== KCNAB2 – Voltage-gated potassium channel subunit beta-2, Macaca fascicularis ==

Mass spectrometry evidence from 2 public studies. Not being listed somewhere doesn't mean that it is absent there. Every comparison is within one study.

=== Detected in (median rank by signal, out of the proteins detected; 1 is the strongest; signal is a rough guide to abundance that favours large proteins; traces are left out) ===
- cerebral cortex; no. 570 of 5300 (1 study)
- spinal cord; no. 880 of 5200 (1 study)

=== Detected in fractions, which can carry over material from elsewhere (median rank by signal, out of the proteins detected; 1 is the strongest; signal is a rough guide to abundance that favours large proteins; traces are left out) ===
- cerebral cortex, synaptosomes; no. 1400 of 7900 (1 study)